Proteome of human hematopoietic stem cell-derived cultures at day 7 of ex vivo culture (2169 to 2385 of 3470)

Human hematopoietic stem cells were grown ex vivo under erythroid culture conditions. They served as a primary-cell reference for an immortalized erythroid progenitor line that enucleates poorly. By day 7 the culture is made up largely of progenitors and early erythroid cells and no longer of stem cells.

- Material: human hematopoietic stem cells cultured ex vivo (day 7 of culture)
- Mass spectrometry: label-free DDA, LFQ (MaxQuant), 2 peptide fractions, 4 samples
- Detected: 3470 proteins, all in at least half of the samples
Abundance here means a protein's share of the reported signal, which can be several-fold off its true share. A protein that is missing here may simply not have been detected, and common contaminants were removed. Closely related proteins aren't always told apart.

2169. EFL1 (Elongation factor-like GTPase 1); 34 ppm
2170. MYEF2 (Myelin expression factor 2); 34 ppm, detected in 3 of 4
2171. EIF2B4 (Translation initiation factor eIF2B subunit delta); 34 ppm
2172. GNPNAT1 (Glucosamine 6-phosphate N-acetyltransferase); 34 ppm
2173. MNAT1 (CDK-activating kinase assembly factor MAT1); 34 ppm, detected in 3 of 4
2174. CLPB (Mitochondrial disaggregase); 33 ppm
2175. ARIH1 (E3 ubiquitin-protein ligase ARIH1); 33 ppm
2176. TARS2 (Threonine--tRNA ligase, mitochondrial); 33 ppm
2177. UTP18 (U3 small nucleolar RNA-associated protein 18 homolog); 33 ppm
2178. SUPT4H1 (Transcription elongation factor SPT4); 33 ppm, detected in 2 of 4
2179. NFIA (Nuclear factor 1 A-type); 33 ppm, detected in 3 of 4
2180. SCLY (Selenocysteine lyase); 33 ppm
2181. MED4 (Mediator of RNA polymerase II transcription subunit 4); 33 ppm, detected in 3 of 4
2182. MPDU1 (Mannose-P-dolichol utilization defect 1 protein); 33 ppm
2183. TSC22D4 (TSC22 domain family protein 4); 33 ppm
2184. BROX (BRO1 domain-containing protein BROX); 33 ppm
2185. MAD1L1 (Mitotic spindle assembly checkpoint protein MAD1); 33 ppm
2186. SEPHS1 (Selenide, water dikinase 1); 33 ppm
2187. ZCCHC8 (Zinc finger CCHC domain-containing protein 8); 33 ppm
2188. TAB1 (TGF-beta-activated kinase 1 and MAP3K7-binding protein 1); 33 ppm
2189. STK26 (Serine/threonine-protein kinase 26); 33 ppm
2190. NPM3 (Nucleoplasmin-3); 33 ppm, detected in 3 of 4
2191. DBR1 (Lariat debranching enzyme); 33 ppm, detected in 3 of 4
2192. GMPR2 (GMP reductase 2); 33 ppm, detected in 3 of 4
2193. TMBIM1 (Protein lifeguard 3); 33 ppm
2194. LYN (Tyrosine-protein kinase Lyn); 33 ppm
2195. WDFY1 (WD repeat and FYVE domain-containing protein 1); 33 ppm
2196. MRPS35 (Small ribosomal subunit protein mS35); 33 ppm
2197. RBMS1 (RNA-binding motif, single-stranded-interacting protein 1); 32 ppm, detected in 3 of 4
2198. MRPL22 (Large ribosomal subunit protein uL22m); 32 ppm
2199. PPWD1 (Peptidylprolyl isomerase domain and WD repeat-containing protein 1); 32 ppm
2200. RABIF (Guanine nucleotide exchange factor MSS4); 32 ppm, detected in 3 of 4
2201. CD44 (CD44 antigen); 32 ppm
2202. RNF113A (E3 ubiquitin-protein ligase RNF113A); 32 ppm
2203. TOP1 (DNA topoisomerase 1); 32 ppm
2204. DERA (Deoxyribose-phosphate aldolase); 32 ppm
2205. SMCHD1 (Structural maintenance of chromosomes flexible hinge domain-containing protein 1); 32 ppm, detected in 3 of 4
2206. ARF6 (ADP-ribosylation factor 6); 32 ppm, detected in 3 of 4
2207. MECR (Enoyl-[acyl-carrier-protein] reductase, mitochondrial); 32 ppm, detected in 3 of 4
2208. AMDHD2 (N-acetylglucosamine-6-phosphate deacetylase); 32 ppm
2209. RTCA (RNA 3'-terminal phosphate cyclase); 32 ppm, detected in 3 of 4
2210. OTULIN (Ubiquitin thioesterase otulin); 32 ppm
2211. USP39 (Ubiquitin carboxyl-terminal hydrolase 39); 32 ppm
2212. VPS39 (Vam6/Vps39-like protein); 32 ppm, detected in 3 of 4
2213. PWP2 (Periodic tryptophan protein 2 homolog); 32 ppm
2214. CETN2 (Centrin-2); 32 ppm
2215. HECTD1 (E3 ubiquitin-protein ligase HECTD1); 32 ppm
2216. HIBADH (3-hydroxyisobutyrate dehydrogenase, mitochondrial); 32 ppm
2217. WDR26 (WD repeat-containing protein 26); 32 ppm
2218. RNF138 (E3 ubiquitin-protein ligase RNF138); 32 ppm
2219. NFS1 (Cysteine desulfurase); 32 ppm
2220. SPTLC1 (Serine palmitoyltransferase 1); 32 ppm, detected in 3 of 4
2221. EMD (Emerin); 32 ppm
2222. CBFA2T3 (Protein CBFA2T3); 32 ppm
2223. GATAD2B (Transcriptional repressor p66-beta); 32 ppm
2224. AATF (Protein AATF); 32 ppm
2225. DDX24 (ATP-dependent RNA helicase DDX24); 32 ppm
2226. C1orf198 (Uncharacterized protein C1orf198); 32 ppm
2227. DDX3Y (ATP-dependent RNA helicase DDX3Y); 32 ppm
2228. TBCE (Tubulin-specific chaperone E); 32 ppm
2229. GSN (Gelsolin); 32 ppm
2230. RENBP (N-acylglucosamine 2-epimerase); 31 ppm
2231. MTR (Methionine synthase); 31 ppm, detected in 3 of 4
2232. AMMECR1/AMMECR1L (Nuclear protein AMMECR1); 31 ppm
2233. SAMSN1 (SAM domain-containing protein SAMSN-1); 31 ppm, detected in 3 of 4
2234. IDH3B (Isocitrate dehydrogenase [NAD] subunit beta, mitochondrial); 31 ppm, detected in 3 of 4
2235. EIPR1 (EARP and GARP complex-interacting protein 1); 31 ppm, detected in 3 of 4
2236. NKAP/NKAPL (NF-kappa-B-activating protein); 31 ppm, detected in 3 of 4
2237. ELOC (Elongin-C); 31 ppm
2238. KLF1 (Krueppel-like factor 1); 31 ppm
2239. RIOX1 (Ribosomal oxygenase 1); 31 ppm, detected in 3 of 4
2240. TBCC (Tubulin-specific chaperone C); 31 ppm
2241. ASF1A (Histone chaperone ASF1A); 31 ppm, detected in 3 of 4
2242. ATXN2 (Ataxin-2); 31 ppm
2243. TACC1 (Transforming acidic coiled-coil-containing protein 1); 31 ppm
2244. P3H1 (Prolyl 3-hydroxylase 1); 31 ppm
2245. DCTN6 (Dynactin subunit 6); 31 ppm, detected in 3 of 4
2246. POLR1F (DNA-directed RNA polymerase I subunit RPA43); 31 ppm, detected in 3 of 4
2247. EPB41L2 (Band 4.1-like protein 2); 31 ppm
2248. PYCR3 (Pyrroline-5-carboxylate reductase 3); 31 ppm
2249. NFATC2IP (NFATC2-interacting protein); 31 ppm
2250. C15orf40 (UPF0235 protein C15orf40); 31 ppm
2251. DPCD (Protein DPCD); 31 ppm
2252. IARS2 (Isoleucine--tRNA ligase, mitochondrial); 31 ppm
2253. PPIP5K2 (Inositol hexakisphosphate and diphosphoinositol-pentakisphosphate kinase 2); 31 ppm
2254. WDR3 (WD repeat-containing protein 3); 31 ppm
2255. PAIP1 (Polyadenylate-binding protein-interacting protein 1); 31 ppm
2256. PCMT1 (Protein-L-isoaspartate(D-aspartate) O-methyltransferase); 30 ppm
2257. MRPL48 (Large ribosomal subunit protein mL48); 30 ppm
2258. EIF2AK2 (Interferon-induced, double-stranded RNA-activated protein kinase); 30 ppm
2259. ANAPC5 (Anaphase-promoting complex subunit 5); 30 ppm
2260. HMG20A (High mobility group protein 20A); 30 ppm, detected in 3 of 4
2261. CNOT2 (CCR4-NOT transcription complex subunit 2); 30 ppm
2262. RB1 (Retinoblastoma-associated protein); 30 ppm
2263. FABP4/PMP2 (Fatty acid-binding protein, adipocyte); 30 ppm, detected in 3 of 4
2264. CENPF (Centromere protein F); 30 ppm
2265. MRPS10 (Small ribosomal subunit protein uS10m); 30 ppm
2266. PGRMC2 (Membrane-associated progesterone receptor component 2); 30 ppm
2267. OGA (Protein O-GlcNAcase); 30 ppm
2268. NUP58 (Nucleoporin p58/p45); 30 ppm
2269. ACSL3 (Fatty acid CoA ligase Acsl3); 30 ppm
2270. ELOB (Elongin-B); 30 ppm, detected in 3 of 4
2271. DCTN4 (Dynactin subunit 4); 30 ppm, detected in 3 of 4
2272. RER1 (Protein RER1); 30 ppm, detected in 3 of 4
2273. CBR4 (3-oxoacyl-[acyl-carrier-protein] reductase); 30 ppm, detected in 3 of 4
2274. DDA1 (DET1- and DDB1-associated protein 1); 30 ppm
2275. ZC3HAV1L (Zinc finger CCCH-type antiviral protein 1-like); 30 ppm, detected in 3 of 4
2276. HNRNPLL (Heterogeneous nuclear ribonucleoprotein L-like); 30 ppm
2277. VAMP7 (Vesicle-associated membrane protein 7); 30 ppm
2278. POLR2C (DNA-directed RNA polymerase II subunit RPB3); 30 ppm
2279. GNL1 (Guanine nucleotide-binding protein-like 1); 30 ppm, detected in 3 of 4
2280. DNAJC2 (DnaJ homolog subfamily C member 2); 30 ppm
2281. LMO2 (Rhombotin-2); 30 ppm
2282. AFG2A (ATPase family gene 2 protein homolog A); 30 ppm
2283. STAMBP (STAM-binding protein); 30 ppm
2284. NSMCE2 (E3 SUMO-protein ligase NSE2); 30 ppm
2285. HIRIP3 (HIRA-interacting protein 3); 30 ppm
2286. ABCB6 (ATP-binding cassette sub-family B member 6); 30 ppm, detected in 3 of 4
2287. BABAM2 (BRISC and BRCA1-A complex member 2); 30 ppm
2288. LIMS1 (LIM and senescent cell antigen-like-containing domain protein 1); 30 ppm, detected in 2 of 4
2289. HSD17B12 (Very-long-chain 3-oxoacyl-CoA reductase); 30 ppm
2290. CDC45 (Cell division control protein 45 homolog); 29 ppm, detected in 3 of 4
2291. XAB2 (Pre-mRNA-splicing factor SYF1); 29 ppm
2292. METTL1 (tRNA (guanine-N(7)-)-methyltransferase); 29 ppm, detected in 3 of 4
2293. ANKRD17 (Ankyrin repeat domain-containing protein 17); 29 ppm
2294. DNAJC11 (DnaJ homolog subfamily C member 11); 29 ppm
2295. RBM5 (RNA-binding protein 5); 29 ppm
2296. ANKMY2 (Ankyrin repeat and MYND domain-containing protein 2); 29 ppm
2297. TGFB1 (Transforming growth factor beta-1 proprotein); 29 ppm, detected in 3 of 4
2298. TRAPPC5 (Trafficking protein particle complex subunit 5); 29 ppm, detected in 3 of 4
2299. GSTM2 (Glutathione S-transferase Mu 2); 29 ppm, detected in 3 of 4
2300. TSPO (Translocator protein); 29 ppm, detected in 3 of 4
2301. RNASEH2B (Ribonuclease H2 subunit B); 29 ppm
2302. RPL39P5/RPL39 (Putative ribosomal protein eL39-like 5); 29 ppm, detected in 2 of 4
2303. GTF2F2 (General transcription factor IIF subunit 2); 29 ppm, detected in 3 of 4
2304. RAB3GAP1 (Rab3 GTPase-activating protein catalytic subunit); 29 ppm
2305. IMPA1 (Inositol monophosphatase 1); 29 ppm
2306. RIOK2 (Serine/threonine-protein kinase RIO2); 29 ppm
2307. ECPAS (Proteasome adapter and scaffold protein ECM29); 29 ppm
2308. PMVK (Phosphomevalonate kinase); 29 ppm
2309. PRPF38B (Pre-mRNA-splicing factor 38B); 29 ppm, detected in 3 of 4
2310. LRRFIP2 (Leucine-rich repeat flightless-interacting protein 2); 29 ppm, detected in 3 of 4
2311. GLG1 (Golgi apparatus protein 1); 29 ppm
2312. GOLPH3L (Golgi phosphoprotein 3-like); 29 ppm, detected in 2 of 4
2313. NRF1 (Nuclear respiratory factor 1); 29 ppm
2314. NFATC2 (Nuclear factor of activated T-cells, cytoplasmic 2); 29 ppm
2315. TAF8 (Transcription initiation factor TFIID subunit 8); 29 ppm
2316. CCDC9 (Coiled-coil domain-containing protein 9); 29 ppm
2317. HIBCH (3-hydroxyisobutyryl-CoA hydrolase, mitochondrial); 29 ppm
2318. HSF1 (Heat shock factor protein 1); 28 ppm, detected in 3 of 4
2319. TOMM7 (Mitochondrial import receptor subunit TOM7 homolog); 28 ppm, detected in 2 of 4
2320. GCLC (Glutamate--cysteine ligase catalytic subunit); 28 ppm
2321. MAVS (Mitochondrial antiviral-signaling protein); 28 ppm, detected in 3 of 4
2322. AQR (RNA helicase aquarius); 28 ppm
2323. SERINC1 (Serine incorporator 1); 28 ppm, detected in 3 of 4
2324. CCNK (Cyclin-K); 28 ppm
2325. MTSS1 (Protein MTSS 1); 28 ppm
2326. VAC14 (Protein VAC14 homolog); 28 ppm, detected in 3 of 4
2327. TAOK3 (Serine/threonine-protein kinase TAO3); 28 ppm
2328. CFAP298 (Cilia- and flagella-associated protein 298); 28 ppm, detected in 3 of 4
2329. CHAF1A (Chromatin assembly factor 1 subunit A); 28 ppm
2330. HMMR (Hyaluronan mediated motility receptor); 28 ppm
2331. RANBP3 (Ran-binding protein 3); 28 ppm, detected in 3 of 4
2332. DHX16 (Pre-mRNA-splicing factor ATP-dependent RNA helicase DHX16); 28 ppm
2333. ZC3HC1 (Zinc finger C3HC-type protein 1); 28 ppm
2334. PDLIM5 (PDZ and LIM domain protein 5); 28 ppm, detected in 3 of 4
2335. NACC1 (Nucleus accumbens-associated protein 1); 28 ppm
2336. GLO1 (Lactoylglutathione lyase); 28 ppm
2337. PSME3IP1 (PSME3-interacting protein); 28 ppm
2338. MRPL23 (Large ribosomal subunit protein uL23m); 28 ppm, detected in 3 of 4
2339. TELO2 (Telomere length regulation protein TEL2 homolog); 28 ppm, detected in 3 of 4
2340. SEC23A (Protein transport protein Sec23A); 28 ppm
2341. GINS1 (DNA replication complex GINS protein PSF1); 28 ppm
2342. RIPK1 (Receptor-interacting serine/threonine-protein kinase 1); 28 ppm
2343. UBE2E2 (Ubiquitin-conjugating enzyme E2 E2); 28 ppm, detected in 2 of 4
2344. GRB2 (Growth factor receptor-bound protein 2); 28 ppm
2345. DCAF8 (DDB1- and CUL4-associated factor 8); 28 ppm
2346. ASDURF (ASNSD1 upstream open reading frame protein); 28 ppm, detected in 3 of 4
2347. ACTR5 (Actin-related protein 5); 28 ppm
2348. LDAH (Lipid droplet-associated hydrolase); 28 ppm
2349. USP48 (Ubiquitin carboxyl-terminal hydrolase 48); 28 ppm
2350. LYRM7 (Complex III assembly factor LYRM7); 28 ppm
2351. DHX8 (ATP-dependent RNA helicase DHX8); 28 ppm, detected in 3 of 4
2352. MRPL44 (Large ribosomal subunit protein mL44); 28 ppm
2353. PLSCR1 (Phospholipid scramblase 1); 28 ppm, detected in 3 of 4
2354. PRPF3 (U4/U6 small nuclear ribonucleoprotein Prp3); 28 ppm
2355. TTC38 (Tetratricopeptide repeat protein 38); 28 ppm
2356. ZFR (Zinc finger RNA-binding protein); 28 ppm
2357. INTS3 (Integrator complex subunit 3); 27 ppm, detected in 3 of 4
2358. HACD3 (Very-long-chain (3R)-3-hydroxyacyl-CoA dehydratase 3); 27 ppm, detected in 3 of 4
2359. WDR4 (tRNA (guanine-N(7)-)-methyltransferase non-catalytic subunit WDR4); 27 ppm
2360. BRD7 (Bromodomain-containing protein 7); 27 ppm, detected in 3 of 4
2361. NEK9 (Serine/threonine-protein kinase Nek9); 27 ppm
2362. CHID1 (Chitinase domain-containing protein 1); 27 ppm
2363. CLASP2 (CLIP-associating protein 2); 27 ppm, detected in 3 of 4
2364. IKBIP (Inhibitor of nuclear factor kappa-B kinase-interacting protein); 27 ppm, detected in 3 of 4
2365. MORC3 (MORC family CW-type zinc finger protein 3); 27 ppm
2366. ILK (Scaffold protein ILK); 27 ppm
2367. FAHD1 (Oxaloacetate tautomerase FAHD1, mitochondrial); 27 ppm
2368. GUK1 (Guanylate kinase); 27 ppm
2369. MRPL55 (Large ribosomal subunit protein mL55); 27 ppm
2370. RWDD4 (RWD domain-containing protein 4); 27 ppm, detected in 3 of 4
2371. GOPC (Golgi-associated PDZ and coiled-coil motif-containing protein); 27 ppm
2372. SLC16A1 (Monocarboxylate transporter 1); 27 ppm, detected in 3 of 4
2373. NMNAT3 (Nicotinamide/nicotinic acid mononucleotide adenylyltransferase 3); 27 ppm, detected in 3 of 4
2374. FBXO22 (F-box only protein 22); 27 ppm, detected in 3 of 4
2375. GAK (Cyclin-G-associated kinase); 27 ppm
2376. STAT5B (Signal transducer and activator of transcription 5B); 27 ppm
2377. VPS33A (Vacuolar protein sorting-associated protein 33A); 27 ppm
2378. DAD1 (Dolichyl-diphosphooligosaccharide--protein glycosyltransferase subunit DAD1); 27 ppm, detected in 2 of 4
2379. CD63 (CD63 antigen); 27 ppm, detected in 2 of 4
2380. MEPCE (7SK snRNA methylphosphate capping enzyme); 27 ppm, detected in 3 of 4
2381. RAB18 (Ras-related protein Rab-18); 27 ppm, detected in 3 of 4
2382. EXOC1 (Exocyst complex component 1); 27 ppm, detected in 3 of 4
2383. ADNP (Activity-dependent neuroprotector homeobox protein); 27 ppm
2384. TOX4 (TOX high mobility group box family member 4); 27 ppm
2385. GTF2E1 (General transcription factor IIE subunit 1); 27 ppm